# Oryza sativa OsJ_26003, NADH:ubiquinone reductase (non-electrogenic)

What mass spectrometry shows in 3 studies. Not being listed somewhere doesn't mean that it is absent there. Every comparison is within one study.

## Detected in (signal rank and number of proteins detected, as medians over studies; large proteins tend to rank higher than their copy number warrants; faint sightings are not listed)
* leaf; #1100 of 7800 (3 studies, 920 to 3100)
* seed; #2700 of 6000 (1 study)

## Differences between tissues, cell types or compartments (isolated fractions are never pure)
* seed vs leaf — Oryza sativa — 3.3× lower (n=3)